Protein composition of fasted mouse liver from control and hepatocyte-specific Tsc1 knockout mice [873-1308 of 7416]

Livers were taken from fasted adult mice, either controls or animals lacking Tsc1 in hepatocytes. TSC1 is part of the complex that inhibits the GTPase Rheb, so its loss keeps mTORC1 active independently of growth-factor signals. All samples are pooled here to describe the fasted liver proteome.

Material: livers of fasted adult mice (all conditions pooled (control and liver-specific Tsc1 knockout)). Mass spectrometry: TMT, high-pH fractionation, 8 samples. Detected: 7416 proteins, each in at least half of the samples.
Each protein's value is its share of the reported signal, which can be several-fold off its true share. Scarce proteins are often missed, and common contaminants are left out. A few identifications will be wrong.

rank,symbol,share (%)
873,St13,0.03
874,Sult2a1,0.03
875,Ufl1,0.03
876,Nit1,0.03
877,Rpl13a,0.03
878,Lmo7,0.03
879,Timm44,0.03
880,Gstt1,0.03
881,Ap1g1,0.03
882,Eefsec,0.03
883,Ahcyl1,0.03
884,Actr2,0.03
885,Sec24d,0.03
886,Enpp1,0.03
887,Bzw1,0.03
888,Stat3,0.03
889,Phyh,0.03
890,Itpr1,0.03
891,Tmem214,0.03
892,Atl2,0.03
893,Prodh2,0.03
894,Atp13a1,0.03
895,Rigi,0.03
896,Gchfr,0.029
897,Atxn2,0.029
898,Paics,0.029
899,Sar1b,0.029
900,Cyb5a,0.029
901,Eps8l2,0.029
902,Rmdn1,0.029
903,Tpp1,0.029
904,Tnxb,0.029
905,Top1,0.029
906,Kpnb1,0.029
907,Calm3/Calm2/Calm1,0.029
908,Sfxn2,0.029
909,Washc2,0.029
910,Ola1,0.029
911,Psmd13,0.029
912,Etf1,0.029
913,Shpk,0.029
914,Farsb,0.029
915,Amt,0.029
916,Eftud2,0.029
917,Srrm2,0.029
918,Pdhb,0.029
919,Akr1c12,0.029
920,Rps19,0.029
921,Gpam,0.029
922,Galk1,0.029
923,Cbr4,0.029
924,Glrx3,0.029
925,Svil,0.029
926,Coq8a,0.028
927,Txn,0.028
928,Ehd3,0.028
929,Dnajc13,0.028
930,Crat,0.028
931,Bbox1,0.028
932,Cul3,0.028
933,Rpl12,0.028
934,Inhca,0.028
935,Sec16a,0.028
936,Lrrfip1,0.028
937,Slk,0.028
938,Ddx39a,0.028
939,Eif3i,0.028
940,Farsa,0.028
941,Pm20d1,0.028
942,Dtx3l,0.028
943,Pgm3,0.028
944,Grhpr,0.028
945,Srrt,0.028
946,Dsg2,0.028
947,Gars1,0.028
948,Prrc2c,0.028
949,Cfb,0.028
950,Rock1,0.028
951,Igf2r,0.028
952,Clint1,0.028
953,Agpat3,0.028
954,Uqcrfs1,0.028
955,Cyb5r3,0.028
956,Ankfy1,0.028
957,Sds,0.028
958,Etnppl,0.028
959,Pebp1,0.028
960,Cnn3,0.028
961,Ttpa,0.028
962,Ptpn11,0.028
963,Sec23ip,0.027
964,Arpc2,0.027
965,Dnaja3,0.027
966,Glg1,0.027
967,Hnrnpul1,0.027
968,Hagh,0.027
969,Hp1bp3,0.027
970,Mgll,0.027
971,Vps26a,0.027
972,Mecp2,0.027
973,Cyp2j5,0.027
974,Dnpep,0.027
975,Pfkl,0.027
976,Birc6,0.027
977,Nckap1,0.027
978,Cyp2c23,0.027
979,Golga2,0.027
980,Lactb2,0.027
981,Pbld2,0.027
982,Mtco2,0.027
983,Dlst,0.027
984,Lman1,0.027
985,Acy3,0.027
986,Eif2a,0.027
987,Gsr,0.027
988,Pctp,0.027
989,Ndufb10,0.027
990,Apoe,0.027
991,Strap,0.027
992,Nudc,0.027
993,Atp5f1c,0.027
994,Psmc6,0.027
995,Hnrnpc,0.027
996,Rps13,0.027
997,Rab2a,0.027
998,Gimap4,0.027
999,Ilf3,0.026
1000,Ktn1,0.026
1001,Nmt1,0.026
1002,Osbp,0.026
1003,Ldhd,0.026
1004,Rab7a,0.026
1005,Pmpca,0.026
1006,Aldh16a1,0.026
1007,Cgnl1,0.026
1008,Pacsin2,0.026
1009,Cyp17a1,0.026
1010,Nup93,0.026
1011,G3bp2,0.026
1012,Rpl10/Rpl10l,0.026
1013,Tuba4a,0.026
1014,Asah1,0.026
1015,Sorbs1,0.026
1016,Atp6v1b2,0.026
1017,Serpinb1a,0.026
1018,Hsd17b6,0.026
1019,Sod1,0.026
1020,Gda,0.026
1021,Ptgr2,0.026
1022,Vdac1,0.026
1023,Psme1,0.026
1024,Arhgef12,0.026
1025,Plpbp,0.026
1026,Coro1b,0.026
1027,Atp6v1h,0.026
1028,Arhgdib,0.026
1029,Arpc3,0.026
1030,Nfs1,0.026
1031,Rpl19,0.025
1032,Hspa1b,0.025
1033,Gbf1,0.025
1034,Ago2,0.025
1035,Psmd14,0.025
1036,Chordc1,0.025
1037,Eif2s2,0.025
1038,Scfd1,0.025
1039,Txnl1,0.025
1040,Api5,0.025
1041,Abcf2,0.025
1042,Nrdc,0.025
1043,Eif5a/Eif5a2,0.025
1044,Pfas,0.025
1045,Ipo5,0.025
1046,Son,0.025
1047,Blmh,0.025
1048,Gmps,0.025
1049,Ddx6,0.025
1050,Clybl,0.025
1051,Dnaja2,0.025
1052,Sntb1,0.025
1053,Vat1,0.025
1054,Des,0.025
1055,Ptcd3,0.025
1056,Ptpn23,0.025
1057,Scpep1,0.025
1058,Nudt12,0.025
1059,Sart3,0.025
1060,Hnrnpa1,0.025
1061,Ifi47,0.025
1062,Picalm,0.025
1063,Rpl23,0.025
1064,Rplp1,0.025
1065,Thnsl2,0.025
1066,Map2k2,0.025
1067,Nup98,0.025
1068,Nploc4,0.025
1069,Bag3,0.025
1070,Tmod3,0.025
1071,Tecr,0.025
1072,Ces1e,0.025
1073,Pex5,0.025
1074,Dcaf11,0.025
1075,Rad23b,0.025
1076,Myh11,0.025
1077,G6pdx,0.025
1078,Pitpna,0.025
1079,Rangap1,0.025
1080,Wars1,0.024
1081,Xpnpep3,0.024
1082,Agrn,0.024
1083,Gatd3,0.024
1084,Gnb1,0.024
1085,Mettl26,0.024
1086,Vps35l,0.024
1087,Ppp1ca,0.024
1088,Clic4,0.024
1089,Dpp9,0.024
1090,Lamc1,0.024
1091,Krt19,0.024
1092,Sqor,0.024
1093,Upb1,0.024
1094,Eif4h,0.024
1095,Gcsh,0.024
1096,Fahd2a,0.024
1097,Sult1c2,0.024
1098,Rps24,0.024
1099,Pter,0.024
1100,Pdxdc1,0.024
1101,Ddi2,0.024
1102,Ap2b1,0.024
1103,Prkar2a,0.024
1104,Slc2a2,0.024
1105,Hsd17b13,0.024
1106,Crip2,0.024
1107,Efl1,0.024
1108,Rpl9,0.024
1109,Eif4a2,0.024
1110,Elovl5,0.024
1111,Capzb,0.024
1112,Mavs,0.024
1113,Ppp5c,0.024
1114,Nsf,0.024
1115,Nln,0.024
1116,Rab14,0.024
1117,Srsf1,0.024
1118,Acot3,0.024
1119,Psma4,0.024
1120,Ctsa,0.024
1121,Xpnpep1,0.024
1122,Hrg,0.024
1123,Slc4a4,0.024
1124,Psma5,0.024
1125,Capn2,0.024
1126,Mon2,0.024
1127,Zc3hav1,0.024
1128,Cmpk1,0.024
1129,Rpl17,0.024
1130,Cops4,0.024
1131,Dnajc7,0.024
1132,Naxe,0.024
1133,Caprin1,0.024
1134,Rps16,0.024
1135,Arf6,0.024
1136,Acadsb,0.024
1137,Eif3l,0.024
1138,Ptges2,0.023
1139,Pigr,0.023
1140,Tpt1,0.023
1141,Pacsin3,0.023
1142,Septin11,0.023
1143,Tardbp,0.023
1144,Chchd3,0.023
1145,Nup210,0.023
1146,Txnrd2,0.023
1147,Sf3a3,0.023
1148,Eps15l1,0.023
1149,Mov10,0.023
1150,Pkp2,0.023
1151,Gdi1,0.023
1152,Rplp2,0.023
1153,Acbd5,0.023
1154,Scrib,0.023
1155,Gstm7,0.023
1156,Pdia6,0.023
1157,Rac1/Rac3,0.023
1158,Uba2,0.023
1159,Psmb8,0.023
1160,Gamt,0.023
1161,Hcfc1,0.023
1162,Naa50,0.023
1163,Rdh7,0.023
1164,Golga4,0.023
1165,Pcbp1,0.023
1166,Scrn2,0.023
1167,Stat5a,0.023
1168,Stau1,0.023
1169,Cdv3,0.023
1170,Pitpnb,0.023
1171,Ruvbl2,0.023
1172,Clmn,0.023
1173,Pgrmc1,0.023
1174,Lipa,0.023
1175,Rpl18a,0.023
1176,Rps18,0.023
1177,Anxa11,0.023
1178,Ccdc93,0.023
1179,Alas1,0.023
1180,Parva,0.023
1181,G3bp1,0.023
1182,Ctsh,0.023
1183,Thbs1,0.023
1184,Arpc1a,0.023
1185,Nipsnap1,0.023
1186,Sec13,0.023
1187,Cops2,0.023
1188,Ociad1,0.023
1189,Cpq,0.023
1190,Scyl2,0.023
1191,Ppp6r3,0.023
1192,Rps12,0.023
1193,Pdxk,0.022
1194,Psmd4,0.022
1195,Cad,0.022
1196,Shtn1,0.022
1197,Dera,0.022
1198,Cmas,0.022
1199,Ccar2,0.022
1200,Zmpste24,0.022
1201,Flad1,0.022
1202,Cpped1,0.022
1203,Ldlr,0.022
1204,Col18a1,0.022
1205,Cyp39a1,0.022
1206,Ndufa8,0.022
1207,Prxl2a,0.022
1208,H2-D1,0.022
1209,Akap13,0.022
1210,Hnrnpr,0.022
1211,Fkbp15,0.022
1212,Ces2g,0.022
1213,Slc25a22,0.022
1214,Nbas,0.022
1215,Sepsecs,0.022
1216,Eif3e,0.022
1217,Myo1d,0.022
1218,Prpf40a,0.022
1219,Ndufa7,0.022
1220,Btd,0.022
1221,Aldoa,0.022
1222,Rtn4ip1,0.022
1223,Ftl1,0.022
1224,Man2b1,0.022
1225,Nipsnap3b,0.022
1226,Ccdc22,0.022
1227,Nop58,0.022
1228,Hnrnpll,0.022
1229,Itsn1,0.022
1230,Fus,0.022
1231,Umps,0.022
1232,Mpst,0.022
1233,Apool,0.022
1234,Septin7,0.022
1235,Klkb1,0.022
1236,Trappc8,0.022
1237,Ipo7,0.022
1238,Ppp1r21,0.022
1239,Atl3,0.022
1240,Pds5a,0.022
1241,Ahsa1,0.022
1242,H1-0,0.022
1243,Tubb2a/Tubb2b,0.022
1244,Pcdh1,0.022
1245,Cyp2c37,0.022
1246,Man1a1,0.022
1247,Phkb,0.022
1248,Dcxr,0.022
1249,Cisd1,0.022
1250,Sbds,0.022
1251,Pepd,0.022
1252,Fads2,0.022
1253,Lama5,0.022
1254,Cyc1,0.022
1255,Ascc3,0.022
1256,Dennd4c,0.022
1257,Rbp4,0.022
1258,Adss2,0.021
1259,Abhd16a,0.021
1260,Smarcc2,0.021
1261,Npc2,0.021
1262,Ppm1a,0.021
1263,Usp7,0.021
1264,Psmb3,0.021
1265,Coro1a,0.021
1266,Washc5,0.021
1267,Poldip2,0.021
1268,Rsu1,0.021
1269,Rtn4,0.021
1270,Ero1a,0.021
1271,Cyp2d10,0.021
1272,Mocs1,0.021
1273,Pds5b,0.021
1274,Rbmxl1,0.021
1275,Psma7,0.021
1276,Cdh1,0.021
1277,Erlin2,0.021
1278,Sfxn1,0.021
1279,Insr,0.021
1280,Mapk1,0.021
1281,Ugt1a6,0.021
1282,Fmo2,0.021
1283,Ppp2ca,0.021
1284,Twf1,0.021
1285,Cfi,0.021
1286,Gstm6,0.021
1287,Ybx1,0.021
1288,Gstt2,0.021
1289,Ank3,0.021
1290,Ube2n,0.021
1291,Pdcd4,0.021
1292,Cyp51a1,0.021
1293,Cdc37,0.021
1294,Scly,0.021
1295,Tor1aip1,0.021
1296,Tmed7,0.021
1297,H1-3,0.021
1298,Skic3,0.021
1299,Clpp,0.021
1300,Eci2,0.021
1301,Supt5h,0.021
1302,Kng1,0.021
1303,Rpl28,0.021
1304,Akr1b1,0.021
1305,Tagln2,0.021
1306,Rbm14,0.021
1307,Tcerg1,0.021
1308,Tns2,0.021